## LOC100809120 – 3-deoxy-8-phosphooctulonate synthase, Glycine max [I1N447]

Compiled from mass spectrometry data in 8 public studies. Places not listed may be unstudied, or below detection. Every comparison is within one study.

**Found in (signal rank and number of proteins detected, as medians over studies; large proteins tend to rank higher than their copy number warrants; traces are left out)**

- tofu [no. 540 of 1300 (1 study)]
- leaf (Glycine max with Tetranychus urticae) [no. 570 of 840 (1 study)]
- root [no. 1600 of 5500 (1 study)]
- leaf [no. 950 of 1900 (3 studies, 590 to 2200)]
- seed [no. 1500 of 3500 (1 study)]
- radicle [no. 1800 of 3100 (1 study)]
- alternative protein food [no. 2200 of 4300 (1 study)]